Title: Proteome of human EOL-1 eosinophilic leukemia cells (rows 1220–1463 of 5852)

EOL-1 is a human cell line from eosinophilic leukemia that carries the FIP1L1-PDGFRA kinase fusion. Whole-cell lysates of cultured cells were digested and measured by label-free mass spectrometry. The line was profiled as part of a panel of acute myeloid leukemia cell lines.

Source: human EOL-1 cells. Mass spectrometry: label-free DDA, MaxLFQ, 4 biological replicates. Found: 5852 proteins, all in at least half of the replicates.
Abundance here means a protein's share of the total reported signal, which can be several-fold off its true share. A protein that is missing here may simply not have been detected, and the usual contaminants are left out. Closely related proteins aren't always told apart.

Gene,Name,Amount (%)
KPNA1,Importin subunit alpha-5,0.014
SF3A2,Splicing factor 3A subunit 2,0.014
PFDN6,Prefoldin subunit 6,0.014
UBL5,Ubiquitin-like protein 5,0.014
NDRG1,Protein NDRG1,0.014
YLPM1,YLP motif-containing protein 1,0.014
FAH,Fumarylacetoacetase,0.014
SRPRB,Signal recognition particle receptor subunit beta,0.014
SEC24C,Protein transport protein Sec24C,0.014
SEC16A,Protein transport protein Sec16A,0.014
IPO9,Importin-9,0.014
AKAP17A,A-kinase anchor protein 17A,0.014
CPSF1,Cleavage and polyadenylation specificity factor subunit 1,0.014
SUCLA2,"Succinate--CoA ligase [ADP-forming] subunit beta, mitochondrial",0.014
HEXB,Beta-hexosaminidase subunit beta,0.014
GSTM1,Glutathione S-transferase Mu 1,0.014
NUP54,Nucleoporin p54,0.014
H1-10,Histone H1.10,0.014
AP1G1,AP-1 complex subunit gamma-1,0.014
ATP6V1E1,V-type proton ATPase subunit E 1,0.014
ERLIN2,Erlin-2,0.014
FXR1,RNA-binding protein FXR1,0.014
PITPNB,Phosphatidylinositol transfer protein beta isoform,0.014
BLVRB,Flavin reductase (NADPH),0.014
PRPF4,U4/U6 small nuclear ribonucleoprotein Prp4,0.014
CLIP1,CAP-Gly domain-containing linker protein 1,0.014
GBE1,"1,4-alpha-glucan-branching enzyme",0.014
CEBPZ,CCAAT/enhancer-binding protein zeta,0.014
RAB27A,Ras-related protein Rab-27A,0.014
SGTA,Small glutamine-rich tetratricopeptide repeat-containing protein alpha,0.014
CUL4A,Cullin-4A,0.014
KLC1,Kinesin light chain 1,0.014
SUMO1,Small ubiquitin-related modifier 1,0.014
ELP1,Elongator complex protein 1,0.014
LPXN,Leupaxin,0.014
COPG2,Coatomer subunit gamma-2,0.014
CTSB,Cathepsin B,0.014
ASCC3,Activating signal cointegrator 1 complex subunit 3,0.014
IDE,Insulin-degrading enzyme,0.014
GSS,Glutathione synthetase,0.014
TMEM33,Transmembrane protein 33,0.014
GATAD2A,Transcriptional repressor p66-alpha,0.014
DCTPP1,dCTP pyrophosphatase 1,0.014
NDUFB10,NADH dehydrogenase [ubiquinone] 1 beta subcomplex subunit 10,0.014
NUP133,Nuclear pore complex protein Nup133,0.014
MAP2K2,Dual specificity mitogen-activated protein kinase kinase 2,0.014
LYPLA2,Acyl-protein thioesterase 2,0.014
SRSF11,Serine/arginine-rich splicing factor 11,0.014
POP1,Ribonucleases P/MRP protein subunit POP1,0.013
USP9X,Ubiquitin carboxyl-terminal hydrolase 9X,0.013
PFDN2,Prefoldin subunit 2,0.013
PLD3,5'-3' exonuclease PLD3,0.013
PIK3CD,"Phosphatidylinositol 4,5-bisphosphate 3-kinase catalytic subunit delta isoform",0.013
KDM1A,Lysine-specific histone demethylase 1A,0.013
TIMM13,Mitochondrial import inner membrane translocase subunit Tim13,0.013
STAG2,Cohesin subunit SA-2,0.013
PEPD,Xaa-Pro dipeptidase,0.013
EIF4A2,Eukaryotic initiation factor 4A-II,0.013
MYCBP2,E3 ubiquitin-protein ligase MYCBP2,0.013
EIF2A,Eukaryotic translation initiation factor 2A,0.013
STXBP2,Syntaxin-binding protein 2,0.013
ARF4,ADP-ribosylation factor 4,0.013
NUCKS1,Nuclear ubiquitous casein and cyclin-dependent kinase substrate 1,0.013
PPT1,Palmitoyl-protein thioesterase 1,0.013
GRSF1,G-rich sequence factor 1,0.013
HLA-C,"HLA class I histocompatibility antigen, C alpha chain",0.013
RAD21,Double-strand-break repair protein rad21 homolog,0.013
ARMC6,Armadillo repeat-containing protein 6,0.013
ACAD9,"Complex I assembly factor ACAD9, mitochondrial",0.013
CLNS1A,Methylosome subunit pICln,0.013
ADA,Adenosine deaminase,0.013
GOLGB1,Golgin subfamily B member 1,0.013
WBP11,WW domain-binding protein 11,0.013
AP1M1,AP-1 complex subunit mu-1,0.013
TXNDC12,Thioredoxin domain-containing protein 12,0.013
NUP160,Nuclear pore complex protein Nup160,0.013
YTHDF3,YTH domain-containing family protein 3,0.013
PAFAH1B1,Platelet-activating factor acetylhydrolase IB subunit beta,0.013
PSMB6,Proteasome subunit beta type-6,0.013
PARVG,Gamma-parvin,0.013
HSD17B12,Very-long-chain 3-oxoacyl-CoA reductase,0.013
GNG5,Guanine nucleotide-binding protein G(I)/G(S)/G(O) subunit gamma-5,0.013
BRIX1,Ribosome biogenesis protein BRX1 homolog,0.013
PSMB4,Proteasome subunit beta type-4,0.013
TSNAX,Translin-associated protein X,0.013
PFDN1,Prefoldin subunit 1,0.013
MMS19,MMS19 nucleotide excision repair protein homolog,0.013
ITGA4,Integrin alpha-4,0.013
NAE1,NEDD8-activating enzyme E1 regulatory subunit,0.013
ACP1,Low molecular weight phosphotyrosine protein phosphatase,0.013
SMARCE1,SWI/SNF-related matrix-associated actin-dependent regulator of chromatin subfamily E member 1,0.013
BSG,Basigin,0.013
PIN1,Peptidyl-prolyl cis-trans isomerase NIMA-interacting 1,0.013
ILKAP,Integrin-linked kinase-associated serine/threonine phosphatase 2C,0.013
RIF1,Telomere-associated protein RIF1,0.013
SAMM50,Sorting and assembly machinery component 50 homolog,0.013
OXCT1,"Succinyl-CoA:3-ketoacid coenzyme A transferase 1, mitochondrial",0.013
MAGOHB/MAGOH,Protein mago nashi homolog 2,0.013
DCPS,m7GpppX diphosphatase,0.013
PLAA,Phospholipase A-2-activating protein,0.013
ABHD14B,Putative protein-lysine deacylase ABHD14B,0.013
MAD2L1,Mitotic spindle assembly checkpoint protein MAD2A,0.013
MICAL1,[F-actin]-monooxygenase MICAL1,0.013
RRM2,Ribonucleoside-diphosphate reductase subunit M2,0.013
CTSZ,Cathepsin Z,0.013
SNW1,SNW domain-containing protein 1,0.013
GFM1,"Elongation factor G, mitochondrial",0.013
RFC2,Replication factor C subunit 2,0.013
CHORDC1,Cysteine and histidine-rich domain-containing protein 1,0.013
USP15,Ubiquitin carboxyl-terminal hydrolase 15,0.013
NDUFA9,"NADH dehydrogenase [ubiquinone] 1 alpha subcomplex subunit 9, mitochondrial",0.013
SKIC8,Superkiller complex protein 8,0.013
GAK,Cyclin-G-associated kinase,0.013
PAFAH1B2,Platelet-activating factor acetylhydrolase IB subunit alpha2,0.013
IGF2BP3,Insulin-like growth factor 2 mRNA-binding protein 3,0.013
NAA50,N-alpha-acetyltransferase 50,0.013
HDGFL2,Hepatoma-derived growth factor-related protein 2,0.013
SAMSN1,SAM domain-containing protein SAMSN-1,0.013
LYN,Tyrosine-protein kinase Lyn,0.013
PTCD3,Small ribosomal subunit protein mS39,0.013
MAD1L1,Mitotic spindle assembly checkpoint protein MAD1,0.013
GSTK1,Glutathione S-transferase kappa 1,0.013
MOB1A,MOB kinase activator 1A,0.013
SYK,Tyrosine-protein kinase SYK,0.013
AP2M1,AP-2 complex subunit mu,0.013
ARID1A,AT-rich interactive domain-containing protein 1A,0.013
PKN1,Serine/threonine-protein kinase N1,0.013
GNL3,Guanine nucleotide-binding protein-like 3,0.013
CHMP4B,Charged multivesicular body protein 4b,0.013
UBR5,E3 ubiquitin-protein ligase UBR5,0.013
EMC1,ER membrane protein complex subunit 1,0.012
SACM1L,Phosphatidylinositol-3-phosphatase SAC1,0.012
M6PR,Cation-dependent mannose-6-phosphate receptor,0.012
CPSF7,Cleavage and polyadenylation specificity factor subunit 7,0.012
ADRM1,Proteasomal ubiquitin receptor ADRM1,0.012
EWSR1,RNA-binding protein EWS,0.012
PDCD6,Programmed cell death protein 6,0.012
BAX,Apoptosis regulator BAX,0.012
RPL38,Large ribosomal subunit protein eL38,0.012
PSMD5,26S proteasome non-ATPase regulatory subunit 5,0.012
PPP3CA,Protein phosphatase 3 catalytic subunit alpha,0.012
LSM8,U6 snRNA-associated Sm-like protein LSm8,0.012
LSM4,U6 snRNA-associated Sm-like protein LSm4,0.012
SNRPF,Small nuclear ribonucleoprotein F,0.012
LPCAT2,Lysophosphatidylcholine acyltransferase 2,0.012
EXOC4,Exocyst complex component 4,0.012
RPL35,Large ribosomal subunit protein uL29,0.012
UBA3,NEDD8-activating enzyme E1 catalytic subunit,0.012
ATP5F1D,"ATP synthase F(1) complex subunit delta, mitochondrial",0.012
NUP62,Nuclear pore glycoprotein p62,0.012
ANKRD44,Serine/threonine-protein phosphatase 6 regulatory ankyrin repeat subunit B,0.012
AK3,"GTP:AMP phosphotransferase AK3, mitochondrial",0.012
NT5C2,Cytosolic purine 5'-nucleotidase,0.012
HNRNPLL,Heterogeneous nuclear ribonucleoprotein L-like,0.012
BOP1,Ribosome biogenesis protein BOP1,0.012
PPP6R3,Serine/threonine-protein phosphatase 6 regulatory subunit 3,0.012
HYPK,Huntingtin-interacting protein K,0.012
ACTR1A,Alpha-centractin,0.012
CHAMP1,Chromosome alignment-maintaining phosphoprotein 1,0.012
AQR,RNA helicase aquarius,0.012
MLEC,Malectin,0.012
PTBP3,Polypyrimidine tract-binding protein 3,0.012
LSM6,U6 snRNA-associated Sm-like protein LSm6,0.012
SQOR,"Sulfide:quinone oxidoreductase, mitochondrial",0.012
UROD,Uroporphyrinogen decarboxylase,0.012
GLS,"Glutaminase kidney isoform, mitochondrial",0.012
COPS3,COP9 signalosome complex subunit 3,0.012
RNASEH2A,Ribonuclease H2 subunit A,0.012
FAM98B,Protein FAM98B,0.012
RFC5,Replication factor C subunit 5,0.012
GTF2F2,General transcription factor IIF subunit 2,0.012
PRKAR1A,cAMP-dependent protein kinase type I-alpha regulatory subunit,0.012
DNAJC9,DnaJ homolog subfamily C member 9,0.012
GPX1,Glutathione peroxidase 1,0.012
FRYL,Protein furry homolog-like,0.012
LSM14A,Protein LSM14 homolog A,0.012
TUBG1/TUBG2,Tubulin gamma-1 chain,0.012
HBS1L,HBS1-like protein,0.012
MAPK14,Mitogen-activated protein kinase 14,0.012
PDAP1,28 kDa heat- and acid-stable phosphoprotein,0.012
CUL3,Cullin-3,0.012
KPNA4,Importin subunit alpha-3,0.012
SURF4,Surfeit locus protein 4,0.012
UCHL5,Ubiquitin carboxyl-terminal hydrolase,0.012
PPP2R5D,Serine/threonine-protein phosphatase 2A 56 kDa regulatory subunit delta isoform,0.012
UTP20,Small subunit processome component 20 homolog,0.012
SMS,Spermine synthase,0.012
NCLN,BOS complex subunit NCLN,0.012
MIA3,Transport and Golgi organization protein 1 homolog,0.012
ADNP,Activity-dependent neuroprotector homeobox protein,0.012
CDK11B/CDK11A,Cyclin-dependent kinase 11B,0.012
NOC3L,Nucleolar complex protein 3 homolog,0.012
TTI1,TELO2-interacting protein 1 homolog,0.012
PHF5A,PHD finger-like domain-containing protein 5A,0.012
WDR82,WD repeat-containing protein 82,0.012
STAT3,Signal transducer and activator of transcription 3,0.012
NUP107,Nuclear pore complex protein Nup107,0.012
CLPX,"ATP-dependent clpX-like chaperone, mitochondrial",0.012
ARSB,Arylsulfatase B,0.012
POR,NADPH--cytochrome P450 reductase,0.012
FKBP8,Peptidyl-prolyl cis-trans isomerase FKBP8,0.012
CFD,Complement factor D,0.012
PIK3AP1,Phosphoinositide 3-kinase adapter protein 1,0.012
OSBP,Oxysterol-binding protein 1,0.012
PRPF3,U4/U6 small nuclear ribonucleoprotein Prp3,0.012
SRPRA,Signal recognition particle receptor subunit alpha,0.011
DCXR,L-xylulose reductase,0.011
SCAMP3,Secretory carrier-associated membrane protein 3,0.011
NEK9,Serine/threonine-protein kinase Nek9,0.011
IK,Protein Red,0.011
ARGLU1,Arginine and glutamate-rich protein 1,0.011
BAZ1A,Bromodomain adjacent to zinc finger domain protein 1A,0.011
SNRPC,U1 small nuclear ribonucleoprotein C,0.011
GIGYF2,GRB10-interacting GYF protein 2,0.011
H1-3,Histone H1.3,0.011
DDAH2,Putative hydrolase DDAH2,0.011
ATAD2,ATPase family AAA domain-containing protein 2,0.011
TBC1D15,TBC1 domain family member 15,0.011
PLCG2,"1-phosphatidylinositol 4,5-bisphosphate phosphodiesterase gamma-2",0.011
SF3B6,Splicing factor 3B subunit 6,0.011
RAB32,Ras-related protein Rab-32,0.011
PYGB,"Glycogen phosphorylase, brain form",0.011
NOC2L,Nucleolar complex protein 2 homolog,0.011
NDUFA10,"NADH dehydrogenase [ubiquinone] 1 alpha subcomplex subunit 10, mitochondrial",0.011
FAM120A,Constitutive coactivator of PPAR-gamma-like protein 1,0.011
YTHDF2,YTH domain-containing family protein 2,0.011
HDAC2,Histone deacetylase 2,0.011
IVD,"Isovaleryl-CoA dehydrogenase, mitochondrial",0.011
CNP,"2',3'-cyclic-nucleotide 3'-phosphodiesterase",0.011
NANS,N-acetylneuraminate-9-phosphate synthase,0.011
RFC1,Replication factor C subunit 1,0.011
CPNE1,Copine-1,0.011
YY1,Transcriptional repressor protein YY1,0.011
PSMD14,26S proteasome non-ATPase regulatory subunit 14,0.011
DARS2,"Aspartate--tRNA ligase, mitochondrial",0.011
GMIP,GEM-interacting protein,0.011
NOP14,Nucleolar protein 14,0.011
CCDC47,PAT complex subunit CCDC47,0.011
NCBP1,Nuclear cap-binding protein subunit 1,0.011
PFDN5,Prefoldin subunit 5,0.011
MCCC2,"Methylcrotonoyl-CoA carboxylase beta chain, mitochondrial",0.011
SNX2,Sorting nexin-2,0.011
TAOK3,Serine/threonine-protein kinase TAO3,0.011
UBXN1,UBX domain-containing protein 1,0.011